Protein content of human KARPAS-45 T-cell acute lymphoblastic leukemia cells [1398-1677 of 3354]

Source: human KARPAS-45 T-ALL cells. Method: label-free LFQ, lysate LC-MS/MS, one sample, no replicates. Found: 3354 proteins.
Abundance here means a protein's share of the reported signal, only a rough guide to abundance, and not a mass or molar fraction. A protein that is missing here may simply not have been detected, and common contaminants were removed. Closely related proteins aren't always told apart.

SEC16A [65 ppm]
NUBP1/ADGB [65 ppm]
OSBPL8 [65 ppm]
DOCK7 [65 ppm]
LYAR [65 ppm]
PES1 [65 ppm]
CASP3 [65 ppm]
NDUFS2 [64 ppm]
PPP4C [64 ppm]
SRP54 [64 ppm]
SNX5 [64 ppm]
GEMIN5 [64 ppm]
AASDHPPT [64 ppm]
GMFG [64 ppm]
COX17 [64 ppm]
WBP11 [64 ppm]
CENPF [64 ppm]
POLR2H [63 ppm]
RNF2 [63 ppm]
UCHL3 [63 ppm]
GUK1 [63 ppm]
RELA [63 ppm]
SDCBP [63 ppm]
PNPT1 [63 ppm]
RUFY1/RUFY2 [63 ppm]
DRG1 [63 ppm]
MSI2 [62 ppm]
ARHGAP1 [62 ppm]
CENPV [62 ppm]
GTF2F1 [62 ppm]
CARM1 [62 ppm]
PC [62 ppm]
SASH3 [62 ppm]
HINT2 [62 ppm]
SLC16A1 [61 ppm]
THOC6 [61 ppm]
NCLN [61 ppm]
ITGAL [61 ppm]
FKBP8 [61 ppm]
PTBP3 [61 ppm]
ABRACL [61 ppm]
THYN1 [61 ppm]
PYGB [60 ppm]
GMDS [60 ppm]
CIRBP [60 ppm]
CPSF1 [60 ppm]
SATB1/SATB2 [60 ppm]
MTHFD1L [60 ppm]
WDR43 [60 ppm]
XRCC1 [60 ppm]
GID8 [60 ppm]
CTR9 [60 ppm]
PAIP1 [60 ppm]
CYC1 [60 ppm]
CBL [60 ppm]
MTDH [60 ppm]
NUP43 [60 ppm]
NXF1 [60 ppm]
UBA5 [60 ppm]
PPP6R3 [60 ppm]
P4HA1 [60 ppm]
TRIM33 [59 ppm]
NAGK [59 ppm]
ACBD3 [59 ppm]
IDE [59 ppm]
MCCC2 [59 ppm]
ADRM1 [59 ppm]
MTCH2 [59 ppm]
PMPCB [59 ppm]
PGRMC1 [59 ppm]
RNASEH2B [59 ppm]
EIF2B1 [59 ppm]
ARL1 [59 ppm]
FLII [59 ppm]
CDK5 [58 ppm]
ISOC1 [58 ppm]
GATAD2A [58 ppm]
TIMM50 [58 ppm]
NUP133 [58 ppm]
RPS6KA3/RPS6KA6/MAST3/… [58 ppm]
AQR [58 ppm]
PRPF38A [58 ppm]
KDM3B [58 ppm]
TM9SF2 [58 ppm]
ARAF [58 ppm]
RTN3 [57 ppm]
SCRN1 [57 ppm]
ACBD7 [57 ppm]
TOR1AIP1 [57 ppm]
SACM1L [57 ppm]
ETFB [57 ppm]
NUP214 [56 ppm]
NUDCD2 [56 ppm]
THUMPD1 [56 ppm]
TRA2A [56 ppm]
ATPAF1 [56 ppm]
HYPK [56 ppm]
PSMB5 [56 ppm]
RSL1D1 [56 ppm]
PDCD10 [56 ppm]
PBDC1 [56 ppm]
C11orf54 [56 ppm]
PLAA [56 ppm]
DNAJB6/DNAJB3/DNAJB8/… [56 ppm]
CUL5 [55 ppm]
CNPY3 [55 ppm]
SCAF4 [55 ppm]
NDUFA4 [55 ppm]
CHMP4B [55 ppm]
RRP1B [55 ppm]
PPP3R1 [55 ppm]
CTCF/CTCFL [55 ppm]
THOC3 [55 ppm]
NUP160 [55 ppm]
INTS3 [55 ppm]
THOC1 [55 ppm]
EXOSC10 [55 ppm]
NDUFB9 [54 ppm]
COPS5 [54 ppm]
BCL7A/BCL7B [54 ppm]
SSR4 [54 ppm]
DGKA [54 ppm]
SNRPB2 [54 ppm]
GSTK1 [54 ppm]
EIF2AK2 [54 ppm]
ARIH1 [54 ppm]
HSDL2 [54 ppm]
TRMT10C [54 ppm]
RCOR1 [54 ppm]
WDR36 [53 ppm]
DDX47 [53 ppm]
PSMD5 [53 ppm]
ARID2 [53 ppm]
TMEM33 [53 ppm]
STAU1 [53 ppm]
COPS8 [53 ppm]
VPS26B [53 ppm]
GFUS [53 ppm]
PM20D2 [53 ppm]
TPD52L2 [53 ppm]
NEK7/NEK6 [53 ppm]
PWP2 [53 ppm]
GRHPR [53 ppm]
CYB5A [53 ppm]
KIF4A/KIF4B/KIF6 [53 ppm]
NUP62 [52 ppm]
GTPBP1 [52 ppm]
NUP88 [52 ppm]
USP4 [52 ppm]
PSMG2 [52 ppm]
CUL2 [52 ppm]
RBM26 [52 ppm]
CD247 [52 ppm]
BCAT2 [52 ppm]
PDXK [52 ppm]
HSPA14 [52 ppm]
CUTA [51 ppm]
ENY2 [51 ppm]
FECH [51 ppm]
CCDC47 [51 ppm]
LSM7 [51 ppm]
SAFB2 [51 ppm]
EXOSC7 [51 ppm]
UBQLN2 [51 ppm]
SLC4A1AP [51 ppm]
PPT1 [51 ppm]
CD2BP2 [51 ppm]
SYMPK [51 ppm]
UBE3A [51 ppm]
PPM1B [51 ppm]
RBM15 [51 ppm]
ARF6 [51 ppm]
BUD31 [50 ppm]
SUZ12 [50 ppm]
PAPOLA/PAPOLB [50 ppm]
QNG1 [50 ppm]
APMAP [50 ppm]
SLC2A1 [50 ppm]
TIMM44 [50 ppm]
NUBP2 [50 ppm]
LRRC40 [50 ppm]
PPME1 [50 ppm]
KPNA1 [50 ppm]
DDX41 [50 ppm]
PRPF3 [50 ppm]
GGCT [50 ppm]
PRRC2A [50 ppm]
LAMP1 [49 ppm]
BYSL [49 ppm]
RNGTT [49 ppm]
POLDIP2 [49 ppm]
VPS26A [49 ppm]
GBE1 [49 ppm]
RTF2 [49 ppm]
GIT1 [49 ppm]
RNF40 [49 ppm]
GCLM [49 ppm]
CHAF1B [49 ppm]
SRSF4 [49 ppm]
KIF15 [49 ppm]
TSFM [49 ppm]
QDPR [49 ppm]
OSGEP [49 ppm]
ZC3H4 [49 ppm]
DENR [48 ppm]
ZC3H18 [48 ppm]
SQSTM1 [48 ppm]
VBP1 [48 ppm]
SARS2 [48 ppm]
LZIC [48 ppm]
EDF1 [48 ppm]
BMI1/PCGF2 [48 ppm]
BAG2 [48 ppm]
DCAF1 [48 ppm]
DBR1 [48 ppm]
EBP [48 ppm]
SRR [47 ppm]
NRAS [47 ppm]
ATOX1 [47 ppm]
RBX1 [47 ppm]
MIX23 [47 ppm]
PELP1 [47 ppm]
ENSA [47 ppm]
CCDC124 [47 ppm]
IKZF1 [47 ppm]
DRAP1 [46 ppm]
ADPRS [46 ppm]
PITRM1 [46 ppm]
GALK1 [46 ppm]
HEATR1 [46 ppm]
AP1M1 [46 ppm]
WDR70 [46 ppm]
THEMIS [46 ppm]
MRPS22 [46 ppm]
PITPNA [46 ppm]
TSR1 [45 ppm]
RAB8A [45 ppm]
ZRANB2 [45 ppm]
FRG1 [45 ppm]
RNF126 [45 ppm]
CHTOP [45 ppm]
KPNA3 [45 ppm]
MIS18A [45 ppm]
GTPBP4 [45 ppm]
NEK9/MACROH2A2 [45 ppm]
SEC23IP [45 ppm]
LIG3 [45 ppm]
UFD1 [45 ppm]
TRIP12 [45 ppm]
VAMP3 [45 ppm]
NPLOC4 [45 ppm]
TM9SF3 [45 ppm]
AGK [45 ppm]
MTHFD2 [44 ppm]
MPP1 [44 ppm]
SMARCAD1 [44 ppm]
BZW2 [44 ppm]
IGBP1 [44 ppm]
ARPP19 [44 ppm]
KCNAB2/KCNAB1 [44 ppm]
NUP85 [44 ppm]
SPAG9/MAPK8IP3 [44 ppm]
PWP1 [44 ppm]
CNN3 [44 ppm]
ARHGEF7 [44 ppm]
NSD2 [44 ppm]
SKIC3 [44 ppm]
CUL4A [44 ppm]
ARMT1 [44 ppm]
NUDT3 [44 ppm]
POLA1 [43 ppm]
DDX50 [43 ppm]
ACACA/ACACB [43 ppm]
ACO1/PDE2A [43 ppm]
SNAP23 [43 ppm]
DCAF7 [43 ppm]
ZMYM3 [43 ppm]
SEC23A [43 ppm]
ARF5 [43 ppm]
CERT1 [43 ppm]